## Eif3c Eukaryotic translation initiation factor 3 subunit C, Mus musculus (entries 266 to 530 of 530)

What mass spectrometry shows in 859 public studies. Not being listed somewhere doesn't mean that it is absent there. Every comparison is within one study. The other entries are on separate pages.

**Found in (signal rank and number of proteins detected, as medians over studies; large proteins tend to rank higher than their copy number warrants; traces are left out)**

- RIL-175 cells — #720 of 1900 (1 study)
- tibialis anterior muscle — #730 of 2000 (3 studies, 530 to 870)
- 3T3-L1 adipocytes — #900 of 3000 (1 study)
- dentate gyrus granule cell layer — #1000 of 3700 (1 study)
- pulmonary artery smooth muscle cells — #780 of 2200 (1 study)
- soleus muscle — #1100 of 4500 (6 studies, 800 to 1600)
- astrocytes — #1400 of 6800 (2 studies, 610 to 2200)
- mixed forebrain culture — #970 of 3300 (1 study)
- adipose tissue — #1400 of 6500 (1 study)
- 4-cell embryo — #710 of 1700 (4 studies, 530 to 750)
- muscle-tendon junction — #1000 of 3400 (1 study)
- colon crypt stem cells — #690 of 1600 (1 study)
- liver-recruited macrophages — #1200 of 4600 (1 study)
- heart — #1100 of 3800 (30 studies, middle half 800 to 1600)
- oocytes — #920 of 2800 (6 studies, 280 to 1500)
- subcutaneous white adipose tissue — #1400 of 6100 (3 studies, 820 to 1800)
- intestinal villus — #560 of 1000 (1 study)
- kidney (Mus musculus with Mouse kidney parvovirus) — #810 of 2100 (1 study)
- nucleus accumbens — #1300 of 5400 (1 study)
- flexor digitorum brevis muscle — #730 of 1700 (1 study)
- colon absorptive progenitor cells — #740 of 1600 (1 study)
- extensor digitorum longus muscle — #1100 of 3400 (2 studies, 740 to 1400)
- cecal submucosal edema — #840 of 2100 (1 study)
- skeletal muscle — #1100 of 3600 (13 studies, middle half 800 to 1300)
- monocytic MDSCs — #810 of 1900 (1 study)
- cerebral cortex — #1300 of 4500 (15 studies, middle half 980 to 1500)
- brain — #1400 of 5000 (42 studies, middle half 940 to 1500)
- epididymal white adipose tissue — #1300 of 4800 (5 studies, 900 to 2400)
- intestinal smooth muscle — #610 of 960 (1 study)
- skeletal muscle fibers — #800 of 1700 (2 studies, 630 to 970)
- colon secretory progenitor cells — #660 of 1100 (1 study)
- retina — #1100 of 3100 (15 studies, middle half 620 to 1400)
- granulosa cells — #1100 of 3200 (1 study)
- ascites — #760 of 1500 (2 studies, 630 to 900)
- prostate — #1100 of 3100 (2 studies, 940 to 1300)
- colon tuft cells — #580 of 830 (1 study)
- cerebrospinal fluid — #980 of 2400 (2 studies, 750 to 1200)
- hippocampal slice culture — #850 of 1800 (1 study)
- tear fluid — #730 of 1300 (2 studies, 540 to 920)
- cerebellum — #1200 of 3500 (10 studies, middle half 1100 to 1600)
- gastrocnemius muscle — #1100 of 3100 (6 studies, 300 to 1500)
- trachea — #720 of 1300 (1 study)
- corpus callosum — #1500 of 5100 (2 studies, 1300 to 1600)
- cornea — #600 of 880 (1 study)
- ear dermis — #910 of 2000 (1 study)
- quadriceps muscle — #1100 of 3100 (3 studies, 1100 to 1600)
- hippocampus — #1400 of 4300 (40 studies, middle half 1000 to 1500)
- cerebral microvessels — #990 of 2300 (1 study)
- suprachiasmatic nucleus — #810 of 1500 (1 study)
- 2-cell embryo — #910 of 1800 (2 studies, 890 to 930)
- bone marrow-derived macrophages (Mus musculus with Mycobacterium avium) — #980 of 2100 (1 study)
- colon enterocytes — #820 of 1500 (1 study)
- aorta — #1300 of 3600 (5 studies, 900 to 1400)
- kidney cortex — #900 of 1800 (1 study)
- blood myeloid cells — #1600 of 6000 (1 study)
- brainstem — #1500 of 5000 (2 studies, 1300 to 1700)
- frontal cortex — #1400 of 4200 (1 study)
- middle cerebral artery — #710 of 1100 (1 study)
- blood plasma — #1100 of 2400 (1 study)
- cortical GFP-negative cells — #1400 of 3900 (2 studies, 1300 to 1500)
- circle of Willis — #1400 of 4000 (1 study)
- small mesenteric artery — #740 of 1100 (1 study)
- striatum — #1700 of 5400 (6 studies, 750 to 2400)
- rectus femoris muscle — #1200 of 2700 (1 study)
- oocytes and preimplantation embryos — #1200 of 2600 (1 study)
- aortic arch — #1100 of 1900 (2 studies, 960 to 1200)
- aortic root — #1200 of 2400 (1 study)
- saliva — #1300 of 2700 (1 study)
- metaphase II oocytes — #1000 of 1600 (1 study)
- superior mesenteric artery — #1200 of 2400 (1 study)
- ventral tegmental area — #1500 of 3200 (1 study)
- triceps brachii muscle — #1200 of 2000 (1 study)
- medial prefrontal cortex — #1400 of 2400 (1 study)
- dentate gyrus — #1800 of 3800 (2 studies, 1200 to 2400)
- back skin dermis — #1300 of 1900 (1 study)
- spinal cord — #1800 of 3300 (5 studies, 1200 to 2100)
- kidney tubules — #2500 of 6100 (2 studies, 2400 to 2500)
- cortex — #2600 of 5400 (2 studies, 1600 to 3600)
- peripheral nerve — #1900 of 2900 (1 study)

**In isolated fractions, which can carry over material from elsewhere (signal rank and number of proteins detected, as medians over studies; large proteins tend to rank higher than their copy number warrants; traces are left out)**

- J774 macrophages, light membranes — #38 of 3100 (1 study)
- testis, 80S ribosomes — #50 of 1400 (1 study)
- MH-S cells, extracellular vesicles — #94 of 4300 (1 study)
- embryonic stem cells, ribosome-associated proteins — #50 of 730 (1 study)
- neocortex, 80S ribosomes — #89 of 2200 (1 study)
- C2C12 cells, cytoplasm — #180 of 6900 (1 study)
- embryonic stem cells, ribosome pellet — #60 of 730 (1 study)
- macrophages, ribosomes — #86 of 1400 (1 study)
- SCLC cells, extracellular vesicles — #130 of 2300 (1 study)
- MC3T3-E1 osteoblasts, extracellular vesicles — #75 of 650 (1 study)
- pancreas, soluble fraction — #190 of 4000 (1 study)
- embryonic tissues, ribosomes — #81 of 570 (1 study)
- neocortex, polysomes — #150 of 2000 (1 study)
- dermal microvascular endothelial cells, extracellular vesicles — #210 of 3300 (1 study)
- liver, post-nuclear supernatant — #230 of 3800 (1 study)
- iKras PDAC cells, RNA-bound proteins (OOPS interface) — #180 of 2200 (1 study)
- embryonic stem cells, cytosol — #220 of 3300 (1 study)
- primary myoblasts, cytoplasm — #240 of 3800 (1 study)
- embryonic fibroblasts, chromatin gradient fraction 3 — #130 of 990 (1 study)
- bone marrow, cytoplasm — #340 of 7300 (1 study)
- embryonic fibroblasts, membranes — #270 of 3700 (1 study)
- small intestinal epithelial cells, cytosol — #340 of 4900 (1 study)
- lung, extracellular vesicles — #250 of 2600 (1 study)
- mouse embryonic fibroblasts, extracellular vesicles — #97 of 380 (1 study)
- RAW264.7 osteoclast-like cells, extracellular vesicles — #120 of 610 (1 study)
- cytotoxic T cells, extracellular vesicles — #200 of 1500 (1 study)
- liver, extracellular vesicles — #200 of 1400 (1 study)
- pancreatic cancer cells, culture medium — #290 of 2800 (1 study)
- heart left ventricle, soluble fraction — #360 of 3800 (1 study)
- mesothelial cells, cytosol — #390 of 4200 (1 study)
- MIN6 cells, extracellular vesicles — #200 of 1100 (1 study)
- heart, decellularized extracellular matrix — #320 of 2600 (1 study)
- brain endothelial cells, extracellular vesicles — #460 of 4900 (1 study)
- GT1-7 cells, mitochondria — #410 of 3400 (1 study)
- gastrocnemius muscle, soluble fraction — #460 of 4300 (1 study)
- brain, RNA-bound proteins (XRNAX) — #180 of 670 (1 study)
- hepatic stellate cells, cytosol — #390 of 3100 (1 study)
- stem cells, chromatin — #460 of 4300 (1 study)
- bone marrow c-Kit+ cells, culture medium — #230 of 1000 (1 study)
- intestinal organoids, mitochondria — #380 of 2700 (1 study)
- embryonic fibroblasts, cytoplasm — #330 of 2000 (1 study)
- embryonic stem cells, nucleus — #550 of 5400 (2 studies, 500 to 610)
- cortical neurons, membranes — #340 of 1900 (1 study)
- C2C12 cells, nucleus — #600 of 5800 (1 study)
- astrocytes, culture medium — #470 of 3400 (1 study)
- brain, extracellular vesicles — #240 of 870 (1 study)
- embryonic stem cells, nuclear extract — #430 of 2700 (1 study)
- spinal cord, insoluble fraction — #520 of 3800 (1 study)
- TKE2 cells, extracellular vesicles — #290 of 1200 (1 study)
- bone marrow neutrophils, neutrophil extracellular traps — #590 of 4600 (1 study)
- epiblast stem cells, chromatin — #540 of 4000 (1 study)
- liver, cytoplasm — #700 of 6600 (1 study)
- bone marrow-derived macrophages, culture medium — #310 of 1200 (1 study)
- GT1-7 cells, light organelle pellet — #530 of 3500 (1 study)
- brain, nucleus — #500 of 3100 (1 study)
- embryonic fibroblasts, culture medium — #450 of 2300 (2 studies, 280 to 610)
- bone marrow neutrophils, neutrophil extracellular traps (Mus musculus with SFTS virus) — #650 of 4200 (1 study)
- retina photoreceptor segments, photoreceptor segments — #560 of 3000 (1 study)
- pluripotent stem cells, chromatin — #760 of 5600 (1 study)
- 9091 pancreatic cancer cells, culture medium — #540 of 2700 (1 study)
- embryonic stem cells, mitotic chromosomes — #580 of 3100 (1 study)
- frontal cortex, synaptosomes — #580 of 3000 (1 study)
- small intestinal epithelial cells, membranes — #880 of 6400 (1 study)
- primary hepatocytes, culture medium — #630 of 2900 (1 study)
- bone marrow, membranes — #1100 of 8500 (1 study)
- cortical cultures, culture medium — #590 of 2500 (1 study)
- brain microvessels, microvascular fragments — #1200 of 9100 (1 study)
- T-cell blasts, exosomes — #690 of 3100 (1 study)
- liver, nuclear extract — #1000 of 6500 (1 study)
- cortical cultures, culture medium (Mus musculus with Human alphaherpesvirus 1) — #650 of 2600 (1 study)
- 8661 pancreatic cancer cells, culture medium — #660 of 2600 (1 study)
- heart, membranes — #910 of 4900 (1 study)
- lung, nuclear extract — #1100 of 7400 (1 study)
- cancer-associated fibroblasts, culture medium — #760 of 3400 (1 study)
- cerebral cortex, cytosol — #1200 of 8200 (1 study)
- pachytene/diplotene/diakinesis spermatocytes, chromatin — #600 of 2000 (1 study)
- bone marrow-derived macrophages, phagosomes — #620 of 2100 (1 study)
- mesothelial cells, membranes — #1100 of 6000 (1 study)
- hippocampus, cytosol — #1200 of 7800 (1 study)
- retina outer nuclear layer, outer nuclear layer — #800 of 3200 (1 study)
- retina, membranes — #930 of 4200 (1 study)
- iKras PDAC cells, OOPS organic phase — #780 of 2600 (1 study)
- T-cell blasts, T-cell immunological synaptosomes — #880 of 3300 (1 study)
- gonadal white adipocytes, culture medium — #1300 of 6900 (1 study)
- liver, extracellular matrix — #840 of 2800 (1 study)
- skeletal muscle, soluble fraction — #900 of 3100 (1 study)
- early differentiated embryonic stem cells, chromatin — #1100 of 4200 (1 study)
- brown adipocytes, mitochondria — #940 of 3200 (1 study)
- brown adipose tissue, mitochondria — #1100 of 4300 (1 study)
- cortical neuron soma, soma — #1300 of 5800 (1 study)
- embryonic stem cells, chromatin — #1100 of 3900 (2 studies, 1000 to 1200)
- cerebral cortex, synaptoneurosomes — #1700 of 8600 (1 study)
- hepatic stellate cells, membranes — #1100 of 3900 (1 study)
- hippocampus, synaptosomes — #1300 of 4800 (1 study)
- kidney, nuclear extract — #1600 of 7200 (1 study)
- cerebral cortex, synaptosomes — #1300 of 4800 (1 study)

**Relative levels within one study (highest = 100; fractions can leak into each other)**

- blastocyst 100, morula 43, 8-cell embryo 13, 4-cell embryo 10, down to metaphase II oocytes 4
- kidney 100, liver 96, brain 46
- thymus 100, spleen 84, lung 15, kidney 13
- blastocyst 100, morula 69, 8-cell embryo 55, 4-cell embryo 38, down to MII oocytes 33
- BV-2 cells 100, cultured microglia 90, microglia 32
- bone marrow 100, spleen 82, stomach 62, small intestine 46, down to heart 18
- paw skin 100, dorsal root ganglion 77, sciatic nerve 37, dorsal spinal cord 28
- fractions of neural stem cells: cytosol 100, whole 62, nucleus 17
- fractions of 4T1 cells: 2800 g pellet 100, large extracellular vesicles 82, small extracellular vesicles 78, blebbisomes 44, down to motile vesicles 6

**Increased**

- low-quality vs standard-quality feeder layer, medium at 6 h [conditioned medium of lethally irradiated mouse 3T3-J2 fibroblast feeder cells]: 1.8-fold (n=3)
- LPS + IL-4 stimulation vs naive [primary B cells from mouse lymph nodes, activated in culture]: 2.3-fold (n=3)
- activated vs naive [primary B cells from mouse lymph nodes]: 2.8-fold (n=3)
- LPS and IL-4 (24 h) vs naive [CD19+ B cells sorted from lymph nodes of adult C57BL/6 mice]: 2.2-fold (n=3)
- anti-CD40 (40 h) vs naive [B cells purified from lymph nodes of adult C57BL/6 mice]: 1.6-fold (n=3)
- anti-CD40 + IL-4 (40 h) vs naive [B cells purified from lymph nodes of adult C57BL/6 mice]: 1.6-fold (n=3)
- anti-IgM (40 h) vs naive [B cells purified from lymph nodes of adult C57BL/6 mice]: 2.6-fold (n=3)
- anti-IgM + anti-CD40 (40 h) vs naive [B cells purified from lymph nodes of adult C57BL/6 mice]: 2.6-fold (n=3); this study has 2 more such comparisons
- blastocyst vs full-grown oocyte [blastocysts from C57BL/6J female x PWK/PhJ male mice, cultured in vitro from 8-cell embryos vs full-grown oocytes of C57BL/6J female mice]: 3.7-fold (n=2)
- CD3/CD28 stimulation for 48 h vs not stimulated, Foxk1 knockout [CD8+ T cells from wild-type mice]: 1.5-fold (n=4)
- Citrobacter rodentium infection (14 days) vs uninfected, in epithelial Dhps-deleted mice [isolated colonic epithelial cells of mice]: 1.7-fold (n=3)
- RAPIDASH eluate vs sucrose cushion pellet [ribosome-associated proteins enriched by RAPIDASH from mouse E14 embryonic stem cells vs ribosome-containing sucrose cushion pellet from mouse E14 embryonic stem cells]: 1.3-fold (n=3)
- 8 weeks high-fat diet vs 8 weeks regular chow [epididymal visceral white adipose tissue of mice]: 1.8-fold (n=5)
- 4 weeks high-fat diet then 4 weeks chow vs 8 weeks regular chow [epididymal visceral white adipose tissue of mice]: 1.7-fold (n=5)
- Bud23 knockout (Mck-Cre) vs Cre-negative littermate control [hearts of 26-day-old Bud23 fl/fl mice]: 1.5-fold (n=3)
- heterozygous Chchd10 mutant knock-in vs wild type [heart tissue of mice]: 1.3-fold (n=4)
- Coxiella burnetii infection vs uninfected [extracellular vesicles from J774 mouse macrophage cultures]: 1.7-fold
- morula vs 8-cell embryo [mouse oocytes and pre-implantation embryos, zona pellucida removed]: 3.1-fold (n=2)
- 24 h activation with anti-CD3/CD28 vs resting, young mice [naive CD4+ T cells purified from spleens of mice]: 1.8-fold (n=3)
- cycloheximide vs control [mouse NIH/3T3 fibroblasts]: 1.6-fold (n=4)
- IFN-γ activation vs resting [phagosomes isolated from RAW264.7 mouse macrophages]: 1.9-fold (n=3)
- activated (CD11a-positive) vs control (CD11a-negative) CD4+ T cells, in P2rx7 knockout mice [flow-sorted splenic CD4+ T cells from Plasmodium chabaudi-infected mice at day 6 of infection]: 1.5-fold (n=3)
- corneal abrasion (18 h) vs basal, in Pax6+/+ mice [tears of adult female mice]: 1.6-fold (n=5)

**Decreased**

- Myc knockout vs control [splenic follicular B cells from mice, sorted and activated in culture with anti-IgM and IL-4 for 24 h]: 1.6-fold (n=3)
- 4 weeks vs 1 week of age [brain of C57BL/6J mice]: 1.7-fold (n=9)
- insulin (10 nM, 6 h) vs untreated [conditioned serum-free medium of differentiated C2C12 myotubes]: 1.6-fold (n=5)
- day 4 neutrophils vs day 0 progenitors, control cells [neutrophils differentiated from mouse Hoxb8 cells for 4 days vs mouse Hoxb8 cell-derived progenitors, before differentiation]: 1.8-fold (n=3)

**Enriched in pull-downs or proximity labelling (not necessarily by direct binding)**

- anti-RBM5 rabbit antibody pull-down vs no-antibody control, wild type [brain tissue of wild-type and R6/2 Huntington's disease model mice, co-immunoprecipitation]: quantified only in WT RBM5 rabbit Ab (n=4)
- UV cross-linked vs non-cross-linked, wild type [RNA-bound peptides from brain cells of 12-week-old wild-type and R6/2 Huntington's disease model mice]: 7.4-fold (n=5)
- UV cross-linked vs non-cross-linked, R6/2 model [RNA-bound peptides from brain cells of 12-week-old wild-type and R6/2 Huntington's disease model mice]: 12-fold (n=5)
- anti-MYT1L pull-down vs IgG control, in wild-type mice [immunoprecipitates from brain hemispheres of newborn (P0) mice]: 4.5-fold (n=3)
- anti-MYT1L pull-down vs IgG control, in homozygous Myt1l mutant mice [immunoprecipitates from brain hemispheres of newborn (P0) mice]: 16-fold (n=3)
- TurboID-expressing cells vs untransduced cells, both with biotin and PBS [streptavidin pull-downs of biotinylated proteins from BV-2 mouse microglia expressing TurboID alone vs streptavidin pull-downs of biotinylated proteins from untransduced BV-2 mouse microglia]: 12-fold (n=3)
- Aldh1l1-TurboID astrocyte pull-down vs no-TurboID control pull-down [streptavidin pull-downs from cortex of adult mice]: 2.3-fold (n=5)
- Camk2a-TurboID neuron pull-down vs no-TurboID control pull-down [streptavidin pull-downs from cortex of adult mice]: 3.8-fold (n=3)
- Advillin-Cre TurboID vs Cre-negative control, both given biotin water [streptavidin pull-downs from L3-L5 dorsal root ganglia of adult mice fed biotin water]: 5.3-fold (n=8)
- FLAG-Eif4a2 isoform 1 pull-down vs empty FLAG vector [anti-FLAG pull-downs from Eif4a2-knockout mouse embryonic stem cells]: 13-fold (n=3)
- EGFP-Fis1 pull-down vs EGFP-OMP25 pull-down [anti-GFP pull-downs from mouse fibroblasts expressing EGFP-tagged bait]: 7.3-fold (n=3)
- UV-crosslinked vs non-crosslinked oligo-dT pull-down, normoxia [oligo-dT pull-downs of mRNA-bound proteins from mouse mIMCD-3 cells]: 4.5-fold (n=4)
- UV-crosslinked vs non-crosslinked oligo-dT pull-down, hypoxia [oligo-dT pull-downs of mRNA-bound proteins from mouse mIMCD-3 cells]: 8.1-fold (n=3)
- APEX2-CCNF biotinylation with biotin-phenol vs without biotin-phenol [streptavidin pull-downs from mouse N2a cells stably expressing myc-APEX2-CCNF]: 2.1-fold (n=3)
- POLE3-TurboID pull-down vs control [streptavidin pull-downs of biotinylated proteins from S-phase synchronized mouse NIH3T3 cells]: 4.4-fold (n=2)
- 5' cap0 ssRNA vs 5' hydroxyl ssRNA [nucleic acid affinity pull-downs from lysates of mouse RAW 264.7 macrophages]: 8.8-fold (n=4)
- 5' cap1 ssRNA vs 5' hydroxyl ssRNA [nucleic acid affinity pull-downs from lysates of mouse RAW 264.7 macrophages]: 4.8-fold (n=4)
- 5' cap0 dsRNA vs 5' hydroxyl dsRNA [nucleic acid affinity pull-downs from lysates of mouse RAW 264.7 macrophages]: quantified only in dsRNA-CAP0 (n=4)

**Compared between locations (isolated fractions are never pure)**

- MoVes vs small EVs [extracellular vesicles from mouse 4T1 breast cancer cells]: 12-fold lower (n=3)
- MoVes vs large EVs [extracellular vesicles from mouse 4T1 breast cancer cells]: 17-fold lower (n=3)
- GFP-positive interneurons vs GFP-negative cells, both sham [Mus musculus]: 1.5-fold lower (n=6)
- dorsal spinal cord vs dorsal root ganglia [Mus musculus]: 2.7-fold lower (n=6)
- crypt region (Paneth cell-enriched) vs smooth muscle [laser-capture microdissected regions of mouse small intestine]: 2-fold higher (n=3)
- kidney vs brain [Mus musculus]: 2.1-fold higher (n=2)
- kidney vs brain [Mus musculus]: 1.4-fold higher (n=2)
- kidney vs liver, ZT4 [Mus musculus nuclear extract]: 1.8-fold lower (n=3)
- kidney vs liver, ZT7 [Mus musculus nuclear extract]: 1.7-fold lower (n=3)
- liver vs brain [Mus musculus]: 2.1-fold higher (n=2)
- pericentric heterochromatin vs whole nuclei, liver [Mus musculus liver]: 34-fold lower (n=3)
- liver vs brain [Mus musculus]: 1.5-fold higher (n=2)
- lung vs liver, ZT7 [Mus musculus nuclear extract]: 2-fold lower (n=3)
- nucleus vs whole cell input [mouse neural stem cells]: 3.5-fold lower (n=4)
- nucleus vs cytosol [mouse neural stem cells]: 5.7-fold lower (n=4)
- outer nuclear layer vs photoreceptor segments, in control mice [Mus musculus]: 1.8-fold lower (n=6)
- TIS vs parental cell lysate [Mus musculus T-cell blasts]: 4.5-fold lower (n=3)
- exosomes vs parental cell lysate [Mus musculus T-cell blasts]: 2-fold lower (n=3)
- TIS vs parental cell lysate [Mus musculus T-cell blasts]: 2.3-fold lower (n=3)

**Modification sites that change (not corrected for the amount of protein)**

- S11 phosphorylation (Q8R1B4): Ybx1 shRNA knockdown vs non-targeting shRNA [mouse Ba/F3 pro-B cells expressing JAK2 V617F]: 1.6-fold higher (n=4)
- S11 phosphorylation (Q8R1B4): HBSS starvation (1 h) vs fed DMEM, in ULK1-re-expressing cells [ULK1/ULK2 double knockout mouse embryonic fibroblasts]: 2.8-fold lower (n=5)
- S11 phosphorylation (Q8R1B4): 72 h of epiblast-like cell induction vs untreated [mouse embryonic stem cells (E14TG2a) differentiated towards epiblast-like cells]: 2.8-fold higher (n=4)
- S11 phosphorylation (Q8R1B4): 32 °C vs 37 °C, both in 350 mOsm/l medium [quiescent primary lung fibroblasts from mice, grown to confluence in culture]: 2.1-fold higher (n=2)
- S13 phosphorylation (Q8R1B4): insulin (100 nM, 10 min) vs no insulin, in control cells [mouse 3T3-L1 adipocytes differentiated in culture]: 3.7-fold lower (n=6)
- S166 phosphorylation (Q8R1B4): JAK2 V617F vs wild-type JAK2, both untreated [mouse Ba/F3 pro-B cells expressing JAK2]: 2.3-fold lower (n=4)
- S166 phosphorylation (Q8R1B4): EPO vs untreated, wild-type JAK2 [mouse Ba/F3 pro-B cells expressing JAK2]: 1.8-fold lower (n=4)
- S203 phosphorylation (Q8R1B4): high KCl (56 mM, 5 min) vs low KCl (5.6 mM, 5 min) [cultured hippocampal neurons from mouse embryos (DIV21)]: 1.8-fold higher (n=4)
- S39 phosphorylation (Q8R1B4): EPO vs untreated, wild-type JAK2 [mouse Ba/F3 pro-B cells expressing JAK2]: 1.6-fold lower (n=4)
- S9 phosphorylation (Q8R1B4): JAK2 V617F vs wild-type JAK2, both untreated [mouse Ba/F3 pro-B cells expressing JAK2]: 1.7-fold higher (n=4)
- S9 phosphorylation (Q8R1B4): 72 h of epiblast-like cell induction vs untreated [mouse embryonic stem cells (E14TG2a) differentiated towards epiblast-like cells]: 2.9-fold higher (n=4)
- S9 phosphorylation (Q8R1B4): etoposide (0.5 µM, 4 h) vs untreated [mouse embryonic stem cells grown in SILAC medium]: 1.7-fold higher (n=2)
- S9 phosphorylation (Q8R1B4): 32 °C vs 37 °C, both in 350 mOsm/l medium [quiescent primary lung fibroblasts from mice, grown to confluence in culture]: 2.3-fold higher (n=2)
- S907 phosphorylation (Q8R1B4): JAK2 V617F vs wild-type JAK2, both untreated [mouse Ba/F3 pro-B cells expressing JAK2]: 1.6-fold lower (n=4)
- S907 phosphorylation (Q8R1B4): 24 h of epiblast-like cell induction vs untreated [mouse embryonic stem cells (E14TG2a) differentiated towards epiblast-like cells]: 4.8-fold lower (n=4)
- T260 phosphorylation (Q8R1B4): high KCl (56 mM, 5 min) vs low KCl (5.6 mM, 5 min) [cultured hippocampal neurons from mouse embryos (DIV21)]: 1.9-fold higher (n=4)
- T260 phosphorylation (Q8R1B4): pilocarpine-induced status epilepticus vs mock treatment, both 4 h after, diazepam given to both [hippocampus of adult male C57BL/6N mice]: 1.9-fold lower (n=4)